**Uncharacterized protein (PF3D7_0625400) in Plasmodium falciparum**

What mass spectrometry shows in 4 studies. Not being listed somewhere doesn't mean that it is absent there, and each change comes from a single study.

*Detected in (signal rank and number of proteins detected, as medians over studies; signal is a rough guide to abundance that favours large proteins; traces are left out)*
• asexual blood stage (Plasmodium falciparum with Homo sapiens)  #1400 of 5900 (1 study)
• cultured cells  #1200 of 3800 (2 studies, 920 to 1500)
• cultured cells (Plasmodium falciparum with Homo sapiens)  #1100 of 2500 (1 study)
• gametocytes  #1800 of 4300 (1 study)